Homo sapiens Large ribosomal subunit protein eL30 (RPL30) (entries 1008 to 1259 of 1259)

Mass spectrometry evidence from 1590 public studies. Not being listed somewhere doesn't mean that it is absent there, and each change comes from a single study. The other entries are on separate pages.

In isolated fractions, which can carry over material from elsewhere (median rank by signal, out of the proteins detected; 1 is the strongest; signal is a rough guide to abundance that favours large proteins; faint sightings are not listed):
HEK293T cells, culture medium  rank 350 of 1600 (1 study)
PLB-985 cells, extracellular vesicles  rank 340 of 1400 (1 study)
Huh7 cells, cytoplasm  rank 690 of 5700 (1 study)
lung, soluble fraction  rank 440 of 2300 (1 study)
SK-BR-3 cells, membranes  rank 460 of 2500 (1 study)
HCT116 cells, membranes  rank 520 of 3100 (2 studies, 430 to 600)
SEM cells, cell surface  rank 450 of 2400 (1 study)
OMM2.5 cells, extracellular vesicles  rank 380 of 1600 (1 study)
fibroblasts, nucleus  rank 770 of 6600 (1 study)
cerebral cortex, microvessels  rank 740 of 6100 (1 study)
THP-1 cells, culture medium  rank 420 of 2000 (1 study)
pancreatic cancer cell lines, culture medium  rank 620 of 4100 (1 study)
fibroblasts, nucleus (Homo sapiens with Murine respirovirus)  rank 780 of 6600 (1 study)
pancreatic stellate cells, culture medium  rank 440 of 2100 (1 study)
RPMI 8226 cells, cell surface  rank 400 of 1700 (1 study)
myeloma plasma cells, cell surface  rank 440 of 2000 (1 study)
HT-29 cells, extracellular vesicles  rank 470 of 2300 (1 study)
ascites, extracellular vesicles  rank 480 of 2400 (2 studies, 470 to 480)
MCF10A cells, extracellular vesicles  rank 450 of 2100 (1 study)
liver, RIPA-soluble fraction  rank 470 of 2200 (1 study)
K562 cells, lysosomes  rank 610 of 3700 (1 study)
HEK293T cells, mitochondria  rank 540 of 2800 (2 studies, 460 to 610)
colorectal cancer cell lines, culture medium  rank 640 of 4100 (1 study)
cancer-associated fibroblasts, culture medium  rank 650 of 4100 (1 study)
primary NK cells, extracellular vesicles  rank 420 of 1700 (1 study)
COLO 205 cells, culture medium  rank 480 of 2200 (1 study)
HCT116 cells, extracellular vesicles  rank 440 of 1800 (1 study)
HCT116 cells, cytoplasm  rank 570 of 3000 (2 studies, 380 to 750)
NCI-H358 cells in decellularized lung scaffold, extracellular matrix extract (Homo sapiens with Rattus norvegicus)  rank 570 of 3000 (1 study)
HEK293 cells, mitochondria  rank 680 of 4200 (5 studies, 140 to 1100)
HIPEC cells, extracellular vesicles (Homo sapiens with Human betaherpesvirus 5)  rank 500 of 2300 (1 study)
Man-13 embryonic stem cells, culture medium  rank 500 of 2300 (1 study)
ASC52telo cells, extracellular vesicles  rank 650 of 3700 (1 study)
HEK293T cells, FUS droplets  rank 520 of 2400 (1 study)
lung cancer cell lines, culture medium  rank 690 of 4100 (1 study)
HT-29 cells, culture medium  rank 500 of 2200 (1 study)
HL-60 cells, SMA-resistant membranes  rank 400 of 1400 (1 study)
HCT116 cells, culture medium  rank 540 of 2400 (2 studies, 340 to 740)
ARPE-19 cells, extracellular vesicles  rank 450 of 1700 (1 study)
blood plasma, depleted of abundant proteins  rank 520 of 2200 (1 study)
substantia nigra, neuromelanin granules  rank 470 of 1800 (1 study)
RPE1 cells, chromatin  rank 750 of 4600 (1 study)
BEAS-2B cells, cytoplasm  rank 700 of 3800 (1 study)
HIPEC cells, extracellular vesicles  rank 530 of 2200 (1 study)
LoVo cells, culture medium  rank 530 of 2100 (1 study)
HAP1 cells, mitochondria  rank 600 of 2700 (1 study)
SH-SY5Y cells, cell surface  rank 560 of 2300 (1 study)
fibroblasts, culture medium  rank 480 of 1700 (1 study)
brain microvascular endothelial cells, culture medium  rank 480 of 1700 (1 study)
REH cells, cell surface  rank 560 of 2300 (1 study)
AMO-1 cells, cell surface  rank 580 of 2400 (2 studies, 370 to 780)
HEK293 cells, soluble fraction  rank 760 of 4200 (1 study)
liver, RIPA-insoluble fraction  rank 460 of 1600 (1 study)
SW480 cells, culture medium  rank 720 of 3700 (2 studies, 530 to 920)
trophectoderm stem cells, nanovesicles  rank 550 of 2100 (1 study)
fibroblasts, mitochondria  rank 580 of 2300 (1 study)
aorta, whole extract  rank 550 of 2000 (1 study)
L363 cells, cell surface  rank 680 of 3000 (1 study)
appendix, lysosome-enriched fraction  rank 580 of 2100 (1 study)
H1299 cells, nuclear inclusions  rank 750 of 3300 (1 study)
naive pluripotent stem cells, chromatin  rank 980 of 5600 (1 study)
MOLM-13 cells, mitochondria  rank 610 of 2100 (1 study)
EBV B lymphoblastoid cells, cell surface  rank 690 of 2700 (1 study)
Huh7 cells, nucleus  rank 880 of 4200 (1 study)
KM12L4a cells, culture medium  rank 720 of 2700 (1 study)
RS4;11 cells, cell surface  rank 710 of 2600 (1 study)
angular gyrus, Sarkosyl-soluble fraction  rank 880 of 4000 (1 study)
HUVEC, culture medium  rank 780 of 3100 (1 study)
A549 cells, early endosomes (Homo sapiens with Influenza A virus)  rank 1200 of 7400 (1 study)
PC-3 cells, extracellular vesicles  rank 840 of 3600 (1 study)
PC-3 cells, membranes  rank 960 of 4600 (1 study)
KG-1a cells, SMA-resistant membranes  rank 740 of 2700 (1 study)
pancreatic cancer cell lines, cell surface  rank 880 of 3600 (1 study)
HNSCC cell lines, culture medium  rank 830 of 3000 (1 study)
pancreatic ductal adenocarcinoma cells, secretome  rank 850 of 3100 (1 study)
liver, low-speed pellet  rank 930 of 3600 (1 study)
K562 cells, lysosomal insoluble fraction  rank 1000 of 3600 (1 study)
colorectal cancer organoids, culture medium  rank 1000 of 3700 (1 study)
liver, microsomes  rank 1100 of 3800 (1 study)
spinal cord, synaptoneurosomes  rank 1300 of 5500 (1 study)
IMR-90 cells, soluble fraction  rank 1600 of 7100 (1 study)
cerebral cortex, synaptoneurosomes  rank 1500 of 5400 (1 study)
A549 cells, late endosomes (Homo sapiens with Influenza A virus)  rank 2000 of 7200 (1 study)

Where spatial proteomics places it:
ribosome  Flp-In 293 cells, U2OS cells, SGBS adipocytes, THP-1 cells, iNeurons, CFBE41o- cells

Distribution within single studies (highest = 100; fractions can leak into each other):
induced pluripotent stem cells 100, neural progenitor cells 70, cortical neurons 45
BV-173 cells cell surface 100, SEM cells cell surface 82, REH cells cell surface 62, TOM-1 cells cell surface 46, down to SUP-B15 cells cell surface 17
KG-1 cells 100, U-937 cells 98, SIG-M5 cells 83, OCI-AML5 cells 82, down to SET-2 cells 12
SU.86.86 cells 100, COR-L24 cells 44, KYSE-270 cells 41, TT cells 27
fractions of trophectoderm stem cells: nanovesicles 100, whole 94, extracellular vesicles 38
stromal vascular fraction 100, white adipose tissue 41
HuH-1 cells 100, HuH-6 cells 95, HLF cells 91, PLC/PRF/5 cells 91, down to SNU-387 cells 44
AsPC-1 cells 100, SW1990 cells 71, PANC-1 cells 65, Panc 10.05 cells 64, down to MIA PaCa-2 cells 53
PH5CH-LTm cells 100, HuH-1 cells 100, Huh-6 cells 95, HLF cells 91, down to SNU-387 cells 44
pancreatic stellate cells 100, PANC-1 and stellate cell co-culture 13, PANC-1 cells 13
pancreatic stellate cells 100, PANC-1 cells 38, PANC-1 and stellate cell co-culture 24
bone marrow reticulocytes 100, reticulocytes 66
fractions of DiFi cells: non-vesicular fraction 100, heavy extracellular vesicles 13
fractions of HEK293T cells: microsomes 100, REEP5-positive ER membrane vesicles 21, whole 17
fractions of HEK293T cells: microsomes 100, SEC61b-positive ER membrane vesicles 23, whole 15
fractions of MDA-MB-231 cells: blebbisomes 100, large extracellular vesicles 59, motile vesicles 44, small extracellular vesicles 17

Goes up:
riboflavin-deficient vs 1 µM riboflavin medium, 144 h — human A375 melanoma cells — 1.6x (n=5)
EBV infection (2 days) vs uninfected — primary B cells isolated from human peripheral blood and cultured — 1.4x (n=3)
EBV infection (4 days) vs uninfected — primary B cells isolated from human peripheral blood and cultured — 1.5x (n=3)
EBV infection (7 days) vs uninfected — primary B cells isolated from human peripheral blood and cultured — 1.4x (n=3)
colorectal cancer tumor vs adjacent normal tissue — colon tissue from colorectal cancer patients — 2x (n=45)
Httex1 72Q vs Httex1 16Q — urea-soluble insoluble fraction of human HEK293 cells transfected with huntingtin exon 1 constructs — 2.5x (n=3)
AAV5 triple transfection (72 h) vs mock transfection — human FreeStyle 293-F (HEK293) suspension cells — 1.7x (n=3)
MG132 vs DMSO in cysteine-free medium — human HEK293T cells — 2.6x (n=4)
HNF4A DNA-binding domain deletion vs wild type, at day 16 — immature hepatocytes (day 16 of differentiation) derived from human embryonic stem cells — 1.7x (n=4)
MERS-CoV infection (24 h) vs mock — human Huh7 hepatoma cells — 1.7x (n=3)
ATG12 knockout vs wild type — day-12 induced neurons derived from human H9 embryonic stem cells — 1.6x (n=3)
JC polyomavirus infection (day 14) vs mock infection — small extracellular vesicles from the supernatant of human iPSC-derived astrocytes — 2x (n=4)
JC polyomavirus infection (day 21) vs mock infection — small extracellular vesicles from the supernatant of human iPSC-derived astrocytes — 2.3x (n=4)
TNFα and IL-1β stimulation (14 days) vs unstimulated — small extracellular vesicles from the supernatant of human iPSC-derived astrocytes — 2.4x (n=5)
erdafitinib-resistant vs parental — human JMSU1 bladder cancer cells — 1.6x (n=3)
hepatocellular carcinoma vs intrahepatic cholangiocarcinoma on normal liver — fresh-frozen tumour tissue from patients with liver or bile duct cancers — 1.8x (n=6)
severe alcohol-related hepatitis vs healthy liver — RIPA-insoluble protein fraction of human liver tissue — 1.7x (n=11)
CL1-5 cell line vs CL1-0 cell line — membrane proteins from human lung adenocarcinoma cell lines — 1.9x (n=3)
fibrotic uninvolved airways vs non-fibrotic control airways — airway cells laser-microdissected from human lung tissue sections — 1.8x (n=6)
fibrotic honeycomb airways vs non-fibrotic control airways — airway cells laser-microdissected from human lung tissue sections — 1.9x (n=6)
formalin-fixed paraffin-embedded vs fresh frozen preservation — WHO grade I meningioma tumour tissue from patients — 3.3x (n=8)
COX4I1 sgRNA vs control sgRNA — mitochondria isolated from human MOLM-13 Cas9-expressing leukemia cells — 1.4x (n=3)
SHP099 vs DMSO — conditioned medium of human pancreatic stellate cells — 1.7x (n=3)
12 h after enzymatic dissociation vs undissociated monolayer — human induced pluripotent stem cell-derived retinal pigment epithelium monolayers — 1.3x (n=3)
48 h after enzymatic dissociation vs undissociated monolayer — human induced pluripotent stem cell-derived retinal pigment epithelium monolayers — 1.5x (n=3)
Sertoli cell only syndrome vs obstructive azoospermia with normal spermatogenesis — formalin-fixed paraffin-embedded testis biopsies from men with azoospermia — 4.1x (n=9)
type B3 thymoma vs type A thymoma — human thymus tissue — 1.9x (n=5)

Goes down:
ITM2B knockdown vs control — migrasomes purified from human 786-O renal carcinoma cells — 1.8x (n=3)
term vs second trimester gestation — extracellular vesicles isolated from human amniotic fluid — 1.9x (n=6)
SARS-CoV-2 infection vs mock — primary human brain astrocytes cultured from healthy cortical tissue — 1.4x (n=3)
HIV-1 and SARS-CoV-2 co-infection vs mock — primary human brain astrocytes cultured from healthy cortical tissue — 1.3x (n=3)
prototypic OROV BeAn infection vs mock — brain organoids derived from human induced pluripotent stem cells — 2.4x (n=3)
novel reassortant OROV infection vs mock — brain organoids derived from human induced pluripotent stem cells — 1.8x (n=3)
TWS119 (7 µmol/L) vs DMSO — chronically stimulated human primary CD8+ T cells expanded in culture — 5.7x (n=3)
day 25 vs day 0 of differentiation — human cerebral organoids derived from stem cells — 1.3x (n=4)
day 43 vs day 0 of differentiation — human cerebral organoids derived from stem cells — 1.4x (n=4)
day 70 vs day 0 of differentiation — human cerebral organoids derived from stem cells — 1.7x (n=4)
day 120 vs day 0 of differentiation — human cerebral organoids derived from stem cells — 1.7x (n=4)
L37AY40A mutant anastellin (30 µM, 24 h) vs untreated — conditioned basal media from primary human coronary artery smooth muscle cells — quantified only in control (n=3)
neurons vs neural progenitor cells — cortical neurons differentiated from human induced pluripotent stem cells vs neural progenitor cells differentiated from human induced pluripotent stem cells — 1.5x (n=6)
14 days of differentiation (PBS) vs undifferentiated — human neural stem cells differentiated in culture for 14 days vs human neural stem cells in culture — 1.6x (n=3)
60 days of differentiation vs undifferentiated stem cells — human neocortex-derived neuroepithelial stem cell cultures — 1.6x (n=3)
90 days of differentiation vs undifferentiated stem cells — human neocortex-derived neuroepithelial stem cell cultures — 3x (n=3)
120 days of differentiation vs undifferentiated stem cells — human neocortex-derived neuroepithelial stem cell cultures — 1.7x (n=2)
embryoid body differentiation vs undifferentiated stem cells — embryoid bodies differentiated from human HS980 embryonic stem cells vs human HS980 embryonic stem cells — 1.4x (n=3)
neoplastic parenchyma vs histologically healthy acinar parenchyma — microdissected parenchymal regions of pancreas from pancreatic ductal adenocarcinoma patients — 2x (n=9)
heat shock vs control — crude chromatin fraction of human HEK293 cells — 2x (n=3)
MRPS31 knockout vs wild type — human HEK293 cells — 1.6x (n=4)
chronic heat stress 39 °C for 4 days vs 37 °C, wild type — human HEK293T cells — 1.5x (n=3)
chronic heat stress 39 °C for 4 days vs 37 °C, Hsp90α knockout — human HEK293T cells — 1.7x (n=3)
15 µM BI8626 (24 h) vs DMSO vehicle — human HEK293T cells — 1.6x (n=4)
day 12 of hepatogenic differentiation vs day 0 undifferentiated — human induced pluripotent stem cells undergoing hepatogenic differentiation — 2.3x (n=4)
day 12 of HC3X differentiation vs day 0 undifferentiated — human induced pluripotent stem cells undergoing hepatogenic differentiation — 2.8x (n=4)
day 20 of HC3X differentiation vs day 0 undifferentiated — human induced pluripotent stem cells undergoing hepatogenic differentiation — 2.9x (n=4)
25 µM mitragynine (24 h) vs DMSO vehicle — human HT-29 colorectal adenocarcinoma cells — 2.5x (n=5)
50 µM mitragynine (24 h) vs DMSO vehicle — human HT-29 colorectal adenocarcinoma cells — 3.5x (n=5)
poliovirus (3 h) vs mock — polysomes isolated from human Huh7 cells — 1.8x (n=3)
poliovirus (4 h) vs mock — polysomes isolated from human Huh7 cells — 1.6x (n=3)
day 7 vs day 0 of differentiation — human imBMEP-A immortalized bone marrow erythroid progenitor cells — 1.9x (n=8)
induced hepatocytes vs iPSCs, both control — induced hepatocytes differentiated from human iPSCs in culture vs human induced pluripotent stem cells — 1.6x (n=5)
Ngn2-induced neurons (18 days) vs hiPSCs — human hiPSC-derived Ngn2-induced neurons vs human hiPSCs — 3.3x (n=2)
day 2 vs day 0 of neuronal differentiation — H9 human embryonic stem cells differentiating into induced neurons by NGN2 induction — 1.3x (n=2)
day 4 vs day 0 of neuronal differentiation — H9 human embryonic stem cells differentiating into induced neurons by NGN2 induction — 1.7x (n=2)
day 6 vs day 0 of neuronal differentiation — H9 human embryonic stem cells differentiating into induced neurons by NGN2 induction — 2x (n=2)
day 8 vs day 0 of neuronal differentiation — H9 human embryonic stem cells differentiating into induced neurons by NGN2 induction — 1.4x (n=2); this study has 3 more such comparisons
9 days of differentiation vs undifferentiated iPSCs — human iPSC-derived NGN2-induced glial-free excitatory neurons (igNeurons) differentiated from iPSCs — 1.9x (n=3)
day 15 vs day 9 of differentiation — human iPSC-derived NGN2-induced glial-free excitatory neurons (igNeurons) differentiated from iPSCs — 1.9x (n=3)
day 40 neurons vs undifferentiated iPSCs — human iPSC-derived NGN2-induced glial-free excitatory neurons (igNeurons) differentiated from iPSCs — 3.9x (n=3)
day 7 of neuronal induction vs undifferentiated iPSCs — human iPSC-derived cells carrying doxycycline-inducible NGN2, cultured feeder-free — 2x (n=3)
day 14 of neuronal induction vs undifferentiated iPSCs — human iPSC-derived cells carrying doxycycline-inducible NGN2, cultured feeder-free — 2.3x (n=3)
pro-fibrotic conditions (no bFGF, higher seeding density) vs control (bFGF) — decellularized extracellular matrix deposited by iPSC-derived cardiac fibroblasts — 1.9x (n=3)
day 60 vs day 5 of maturation, cTnC D65A mutant — human iPSC-derived cardiomyocytes — 3.9x (n=3)
day 17 of differentiation vs day 0 — human induced pluripotent stem cells differentiated into keratinocytes in culture — 1.7x (n=5)
day 5 vs day 0 of doxycycline-induced NGN3 differentiation — human NGN3-inducible iPSC-derived neurons (NGN3m line) differentiated in culture — 2x (n=3)
day 7 of differentiation vs day 0 iPSCs — human Ff-I01 iPSCs differentiated into hepatocyte-like cells in 2D culture — 1.6x (n=3)
day 9 of differentiation vs day 0 iPSCs — human Ff-I01 iPSCs differentiated into hepatocyte-like cells in 2D culture — 1.4x (n=3)
day 13 of differentiation vs day 0 iPSCs — human Ff-I01 iPSCs differentiated into hepatocyte-like cells in 2D culture — 1.5x (n=3)
apical-out suspension culture vs Matrigel culture, both in differentiation medium for 6 days — human jejunal enteroids derived from adult stem cells — 1.5x (n=4)
day 15 of differentiation vs day 0, wild type — human LUHMES cells differentiated towards neurons in culture — 2.4x (n=3)
palbociclib (7 days) vs DMSO, in serum-containing medium — human MDA-MB-231 breast cancer cells — 1.7x (n=2)
palbociclib (7 days) vs DMSO, serum-free medium for the last 24 h — human MDA-MB-231 breast cancer cells — 1.3x (n=3)
MDA-MB-231 triple-negative breast cancer cells vs non-tumorigenic MCF-10A cells — human MDA-MB-231 breast cancer cells vs human MCF-10A breast epithelial cells — 1.6x (n=9)
100 nM crenolanib vs DMSO control — extracellular vesicles secreted by human MOLM-14 acute myeloid leukemia cells — 1.4x (n=3)
10 nM crenolanib plus 50 nM HPI-1 vs DMSO control — extracellular vesicles secreted by human MOLM-14 acute myeloid leukemia cells — 1.5x (n=3)
differentiation time point 10 vs time point 1 — human iPSC-derived patterned motor neurons — 2.1x (n=2)
3D neurosphere culture vs 2D monolayer culture — iPSC-derived neural stem cells from human donors — 1.4x (n=5)
day 21 neural stem cells vs day 0 iPSCs — 3D neural stem cell spheroids derived from human SBAD2 iPSCs by neural induction vs human SBAD2 induced pluripotent stem cells — 2x (n=5)
acinar cell carcinoma vs normal — formalin-fixed paraffin-embedded pancreas tissue from people — 1.5x (n=9)
pancreatoblastoma vs normal — formalin-fixed paraffin-embedded pancreas tissue from people — 1.5x (n=9)
pancreatic ductal adenocarcinoma vs normal — formalin-fixed paraffin-embedded pancreas tissue from people — 3x (n=9)
5 uM brequinar (24 h) vs DMSO — human PaTu-8902 pancreatic cancer cells — 1.4x (n=3)
500 nM brequinar (7 days) vs DMSO — human PaTu-8902 pancreatic cancer cells — 1.6x (n=3)
5 uM brequinar (7 days) vs DMSO — human PaTu-8902 pancreatic cancer cells — 2x (n=3)
5 uM brequinar (24 h) vs DMSO — human PaTu-8988T pancreatic cancer cells — 1.4x (n=3)
prostate cancer (all five grades pooled) vs benign prostatic hyperplasia — prostate tissue from men after radical prostatectomy — 1.7x (n=5)
day 8 vs day 0 of neuronal induction, 2D culture — human ReNcell neural stem cells differentiated into neurons — 1.7x (n=2)
differentiated vs undifferentiated, wild type — human SH-SY5Y neuroblastoma cells — 2.1x (n=3)
retinoic acid then retinoic acid plus TPA in 10% FBS for 6 days vs undifferentiated — human SH-SY5Y neuroblastoma cells — 1.5x (n=3)
500 nM decitabine vs untreated — human SKOV3-IP1 ovarian cancer cells — 1.9x (n=3)
hypoxia vs normoxia, both at pH 7.4 — human SW1222 colorectal cancer cells — 1.5x (n=3)
oxaliplatin vs untreated, both with scramble siRNA — human SW620 colorectal cancer cells — 2.3x (n=3)
oxaliplatin vs untreated, both with OGT knockdown — human SW620 colorectal cancer cells — 2.6x (n=3)
TNF plus cycloheximide (24 h) vs before treatment — culture supernatant of human THP-1 cells — 1.5x (n=4)
DON vs untreated — human U1 promonocytic cells latently infected with HIV-1 — 1.3x (n=3)
DON plus prostratin vs untreated — human U1 promonocytic cells latently infected with HIV-1 — 1.3x (n=3)
temozolomide for 6 days vs untreated — human U251 glioblastoma cells under continuous temozolomide treatment — 3x (n=5)
temozolomide for 10 days vs untreated — human U251 glioblastoma cells under continuous temozolomide treatment — 1.8x (n=5)
U266 EVs vs MM.1s EVs — extracellular vesicles from human U266 multiple myeloma cells vs extracellular vesicles from human MM.1s multiple myeloma cells — 2x (n=3)
DON plus prostratin vs untreated — human U937 promonocytic cells — 1.4x (n=3)
TA shRNA knockdown vs wild type (10 days) — human WaGa Merkel cell carcinoma cells — 1.6x (n=3)
aging vs control — human WI-38 fibroblast cells — 1.4x

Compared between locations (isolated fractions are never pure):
late vs early endosomes, infected without amphotericin B — Homo sapiens A549 cells — 1.9x lower (n=3)
blood outgrowth endothelial cells vs umbilical vein endothelial cells, both untreated — Homo sapiens — 1.9x lower (n=3)
density fraction 4 (endo-lysosomal-enriched EVs) vs fraction 1 (plasma membrane-enriched EVs) — extracellular vesicles isolated by density gradient from postmortem brain tissue of individuals with Alzheimer's disease — 2.4x higher (n=8)
density fraction 8 vs fraction 1 — extracellular vesicles isolated by density gradient from postmortem brain tissue of individuals with Alzheimer's disease — 6.6x higher (n=5)
immune-enriched vs tumor-enriched cellular neighborhood — archival FFPE triple-negative breast cancer tissue, laser-microdissected cellular neighborhoods — 1.7x lower (n=4)
P1 subpopulation vs unfractionated bulk sEVs — Homo sapiens cardiac progenitor cells extracellular vesicles — 2.4x lower (n=4)
nucleus vs cytosol, resting cells — Homo sapiens CD4+ T cells — 1.9x lower (n=3)
membrane/organelle fraction vs cytosol, resting cells — Homo sapiens CD4+ T cells — 1.6x lower (n=3)
isolated cerebral vessels vs bulk cortical tissue — cortical brain tissue of healthy adult humans — 2.1x higher (n=4)
nucleus vs cytoplasm in mock-infected cells — Homo sapiens cultured cells — 3.4x higher (n=4)
supermeres vs extracellular vesicle pellet, 3D culture — conditioned medium of human DiFi colorectal cancer cells — quantified only in EV pellet 3D (n=3)
non-vesicular fraction vs small EVs — conditioned medium of human DiFi colorectal cancer cells grown in a 3D hollow-fiber bioreactor — 16x higher (n=4)
foreskin fibroblasts vs HS980 embryonic stem cells — Homo sapiens — 1.4x lower (n=3)
nuclear fraction vs cytoplasmic fraction — Homo sapiens HEK293F cells — 2.2x lower (n=4)
microsomes vs cell lysate — human HEK293T cells expressing cleavable epitope-tagged REEP5 — 5.4x higher (n=3)
microsomes vs cell lysate — human HEK293T cells expressing cleavable epitope-tagged SEC61b — 6.3x higher (n=3)
low-density vs normal-density neutrophils, both from G-CSF-treated donors — Homo sapiens — 3.5x higher (n=6)
low-density vs normal-density neutrophils, both after surgery — Homo sapiens — 4.1x higher (n=4)
MoVes vs small EVs — extracellular vesicles from human MDA-MB-231 breast cancer cells — 2.7x higher (n=3)
islets vs exocrine tissue, non-pregnant — Homo sapiens — 2.2x lower (n=6)
large EVs vs small EVs, both from non-demented controls — Homo sapiens prefrontal cortex — 13x lower (n=3, technical repeats)
small extracellular vesicles vs cell lysate — human SW480 colorectal cancer cells — 6.4x lower (n=3)
large extracellular vesicles vs cell lysate — human SW480 colorectal cancer cells — 4.3x lower (n=3)
small membrane-bound remnants vs cell lysate — human SW480 colorectal cancer cells — 1.8x lower (n=3)
small extracellular vesicles vs cell lysate — human SW620 colorectal cancer cells — 52x lower (n=3)
large extracellular vesicles vs cell lysate — human SW620 colorectal cancer cells — 7.9x lower (n=3)
small membrane-bound remnants vs cell lysate — human SW620 colorectal cancer cells — 3.1x lower (n=3)
extracellular vesicles vs whole cell lysate — Homo sapiens trophectoderm stem cells — 2.1x lower (n=6)
whole adipose tissue vs stromal vascular fraction — Homo sapiens — 2.2x lower (n=7)

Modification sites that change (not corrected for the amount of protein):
K23 ubiquitylation (GlyGly on lysine) (P62888): atrial fibrillation vs sinus rhythm — left atrial appendage tissue of patients undergoing cardiac valve surgery — 1.5x higher (n=3)
K23 ubiquitination (diGly remnant on lysine) (P62888): CCNF knockout vs wild type — human SH-SY5Y cells — 1.6x lower (n=4)
S10 phosphorylation (P62888): hypoxia and glucose deprivation vs normoxia and glucose-replete — human 5637 bladder cancer cells — 2.2x lower (n=3)
S10 phosphorylation (P62888): 30 min anti-IgM stimulation vs unstimulated, both with DMSO solvent — human BL-2 Burkitt lymphoma cells — 1.9x higher (n=2)
S10 phosphorylation (P62888): cisplatin for 24 h vs untreated, V5 control cells — human OVCAR5 ovarian cancer cells — 1.8x lower (n=4)
S10 phosphorylation (P62888): cisplatin for 24 h vs untreated, V5-CT45 cells — human OVCAR5 ovarian cancer cells — 1.9x lower (n=4)
S10 phosphorylation (P62888): vvDD-IL2 vaccinia virus infection vs mock — human PANC-1 pancreatic carcinoma cells — 1.9x lower (n=4)
S10 phosphorylation (P62888): DYRK1A(WT)-SFB overexpression vs parental — human RPE-1 retinal pigment epithelial cells — 2x lower (n=4)
S10 phosphorylation (P62888): kinase-dead DYRK1A(K188R)-SFB vs wild-type DYRK1A-SFB overexpression — human RPE-1 retinal pigment epithelial cells — 1.9x higher (n=4)
S10 phosphorylation (P62888): LB-100 (4 µM, 12 h) vs untreated — human SW-480 colorectal adenocarcinoma cells — 2.5x higher (n=4)
S107 phosphorylation (P62888): vvDD-IL2 vaccinia virus infection vs mock — human PANC-1 pancreatic carcinoma cells — 1.6x higher (n=4)
S13 phosphorylation (P62888): okadaic acid vs untreated — human retinal pigment epithelial cells — 1.7x higher (n=3)